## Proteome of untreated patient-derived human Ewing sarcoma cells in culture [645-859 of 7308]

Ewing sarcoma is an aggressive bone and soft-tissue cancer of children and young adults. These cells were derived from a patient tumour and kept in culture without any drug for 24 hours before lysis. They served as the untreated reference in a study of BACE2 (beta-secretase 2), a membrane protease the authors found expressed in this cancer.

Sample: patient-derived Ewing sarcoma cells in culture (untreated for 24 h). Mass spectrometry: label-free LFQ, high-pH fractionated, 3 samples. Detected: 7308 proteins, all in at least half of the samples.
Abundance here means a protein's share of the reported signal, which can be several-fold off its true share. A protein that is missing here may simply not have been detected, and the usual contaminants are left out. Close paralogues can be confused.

gene	abundance (%)
SMC3	0.026
SPAG9	0.026
TRA2B	0.026
EIF2S1	0.026
RBM14	0.026
CHCHD3	0.026
ARHGAP1	0.026
SAR1A	0.026
FARSA	0.026
BZW2	0.026
PSMA4	0.026
CKAP5	0.026
SRSF9	0.026
RAD50	0.026
TMSB10	0.026
RAB5C	0.026
RPL19	0.026
TOP2A	0.026
DCTN2	0.026
UBTF	0.026
H2AZ2/H2AZ1	0.026
IPO9	0.026
ANTXR1	0.026
BZW1	0.026
HMGCS1	0.026
SART3	0.026
BUB3	0.026
SMARCA5	0.026
SRSF2	0.026
CRYZ	0.026
GSPT1	0.026
RPS28	0.026
ANP32B	0.026
NRGN	0.026
A0A1W2PNV4	0.025
PAFAH1B2	0.025
PSMD7	0.025
RPL27A	0.025
VARS1	0.025
RANGAP1	0.025
PPM1G	0.025
PDCD5	0.025
RAB2A	0.025
SEZ6L	0.025
STOM	0.025
XPOT	0.025
PSMB2	0.025
PRMT5	0.025
RSL1D1	0.025
SMAD5	0.024
RPL21	0.024
SRP54	0.024
RAB21	0.024
ESD	0.024
IPO4	0.024
SF3A3	0.024
PSMB1	0.024
PABPC4	0.024
RCN1	0.024
BANF1	0.024
HSD17B10	0.024
NRDC	0.024
EIF4G3	0.024
HNRNPUL1	0.024
IDH2	0.024
GTF2I	0.024
RPA2	0.024
SNX3	0.024
EIF2S2	0.024
SMARCC2	0.024
NUDT21	0.024
NAP1L4	0.024
TBCB	0.024
PSAT1	0.023
THRAP3	0.023
GDI1	0.023
SCAMP3	0.023
MTOR	0.023
BCAP31	0.023
GRB2	0.023
ECPAS	0.023
CLIP1	0.023
DSTN	0.023
U2AF1/U2AF1L4	0.023
MYDGF	0.023
PSMD3	0.023
ARCN1	0.023
ETFA	0.023
RPN2	0.023
PUF60	0.023
DPP3	0.023
CIT	0.023
SRSF6	0.023
ACTR2	0.023
RPL34	0.023
SFXN1	0.022
ITGB1	0.022
RPS20	0.022
EIF5	0.022
SF1	0.022
RPS26/RPS26P11	0.022
ACTR1A	0.022
JPT1	0.022
LASP1	0.022
COX5A	0.022
CNOT1	0.022
SNRPD2	0.022
UBA6	0.022
RTRAF	0.022
RPS25	0.022
EIF3J	0.022
MAP2K2	0.022
TMED10	0.022
NEFL	0.022
RBBP7	0.022
CAT	0.022
PSMB4	0.022
PFKL	0.022
STOML2	0.022
TNPO2	0.022
ATP1B3	0.022
NIPSNAP1	0.022
CDC37	0.022
SAP18	0.021
EIF3C/EIF3CL	0.021
LIMA1	0.021
STAT3	0.021
ATP5PO	0.021
HCFC1	0.021
EIF3L	0.021
CBR1	0.021
RBM4	0.021
ACIN1	0.021
PRPS1	0.021
ICAM1	0.021
USP7	0.021
TXNDC5	0.021
CENPF	0.021
SRSF7	0.021
DUT	0.021
ATP5PD	0.021
EML4	0.021
SCARB2	0.021
DDX46	0.021
FNBP1	0.021
AIMP1	0.021
B4DLN1	0.021
COX4I1	0.021
RNPEP	0.021
RBM39	0.021
SNRPA	0.021
MAT2B	0.021
GNG12	0.021
ADSL	0.021
VDAC3	0.021
PDYN	0.021
ARPC3	0.021
ACO1	0.021
GNB4	0.021
AP2A1	0.021
SMC1A	0.021
NPY1R	0.021
SMU1	0.021
APMAP	0.021
RRM2	0.02
BLMH	0.02
LANCL1	0.02
DYNC1I2	0.02
PSPC1	0.02
CYCS	0.02
SCP2	0.02
ARHGEF1	0.02
DDX19A	0.02
TIMP1	0.02
UBE2I	0.02
NUCKS1	0.02
MYH10	0.02
OTUB1	0.02
PGAM5	0.02
PAK2	0.02
AIFM1	0.02
GPX4	0.02
TOP1	0.02
SEZ6L2	0.02
MIA3	0.02
VGF	0.02
RAB11FIP1	0.02
NAA10	0.02
ETF1	0.02
HEXB	0.02
PSMD14	0.02
NSUN2	0.02
SNRPG/SNRPGP15	0.02
FKBP3	0.02
CELF1	0.019
RPL22	0.019
UBXN1	0.019
CEP290	0.019
NPC2	0.019
NMT1	0.019
LAP3	0.019
ACTL6A	0.019
PFDN6	0.019
TAX1BP1	0.019
YTHDF2	0.019
PC	0.019
SNX18	0.019
VPS13C	0.019
GSTO1	0.019
STEAP3	0.019
ALDH7A1	0.019
RPL13A	0.019
CPVL	0.019
FXR1	0.019
CCDC47	0.019